Title: Homo sapiens Kelch-like protein 40 (KLHL40)

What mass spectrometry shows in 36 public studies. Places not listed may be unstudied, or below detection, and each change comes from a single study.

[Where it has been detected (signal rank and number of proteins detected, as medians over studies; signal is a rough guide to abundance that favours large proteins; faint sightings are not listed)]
skeletal muscle fibers — no. 220 of 2200 (7 studies, 71 to 380)
soleus muscle — no. 390 of 4700 (2 studies, 180 to 590)
skeletal muscle — no. 280 of 2000 (16 studies, middle half 240 to 360)
type 1 skeletal muscle fibers — no. 360 of 1900 (1 study)
type 2 skeletal muscle fibers — no. 400 of 1900 (1 study)
muscle-tendon tissue — no. 700 of 3000 (1 study)
myotubes — no. 1000 of 2500 (1 study)
pelvis — no. 2000 of 5400 (1 study)
vertebra — no. 2300 of 5700 (1 study)
pelvis bone marrow — no. 2200 of 5500 (1 study)
skull — no. 2200 of 5100 (1 study)
midbrain organoids — no. 3100 of 6300 (1 study)
A549 cells (Homo sapiens with Influenza B virus) — no. 3100 of 5300 (1 study)
AGS cells — no. 3400 of 5200 (2 studies, 3300 to 3500)
vertebra bone marrow — no. 3500 of 5400 (1 study)

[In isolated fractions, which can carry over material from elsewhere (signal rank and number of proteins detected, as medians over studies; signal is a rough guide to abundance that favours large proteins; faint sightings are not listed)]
skeletal muscle, mitochondria-enriched fraction — no. 330 of 1100 (1 study)

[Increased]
human embryonic stem cell-derived skeletal muscle myotubes (GENEA016 line) differentiated in culture | testosterone, follistatin and myokine cocktail combined vs untreated | 2.2x (n=3)
human embryonic stem cell-derived skeletal muscle myotubes (GENEA016 line) differentiated in culture | follistatin vs untreated | 2.2x (n=3)
immortalized human KM155C25 skeletal muscle satellite cells | differentiation day 1 (24 h) vs proliferating myoblasts (day -1) | 1.4x (n=3)
immortalized human KM155C25 skeletal muscle satellite cells | differentiation day 2 (48 h) vs proliferating myoblasts (day -1) | 2.5x (n=3)
immortalized human KM155C25 skeletal muscle satellite cells | differentiation day 3 (72 h) vs proliferating myoblasts (day -1) | 6x (n=3)
immortalized human KM155C25 skeletal muscle satellite cells | differentiation day 4 (96 h) vs proliferating myoblasts (day -1) | 8.6x (n=3)
primary human myotubes differentiated in culture from skeletal muscle myoblasts in serum-free medium | IGF1 supplementation vs none, day 3 of differentiation | 1.6x (n=4)
primary human myotubes differentiated in culture from skeletal muscle myoblasts in serum-free medium | IGF1 supplementation vs none, day 5 of differentiation | 2x (n=4)
primary human myotubes differentiated in culture from skeletal muscle myoblasts in serum-free medium | IGF1 supplementation vs none, day 7 of differentiation | 2x (n=4)
primary human myotubes differentiated in culture from skeletal muscle myoblasts in serum-free medium | IGF1 supplementation vs none, day 8 of differentiation | 2.1x (n=4); this study has 4 more such comparisons
pooled Type II muscle fibres from vastus lateralis of young men in the resistance training group | after vs before 4 weeks of resistance training | 1.6x (n=9)

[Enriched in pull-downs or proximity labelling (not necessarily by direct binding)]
anti-TBC1D4 immunoprecipitates from human skeletal muscle | anti-TBC1D4 pull-down (basal) vs control IgG | 6.9x (n=4)
anti-TBC1D4 immunoprecipitates from human skeletal muscle | anti-TBC1D4 pull-down (insulin-stimulated) vs control IgG | 10x (n=4)

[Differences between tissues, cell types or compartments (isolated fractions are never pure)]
Homo sapiens | skull vs pelvis | 1.8x lower (n=15)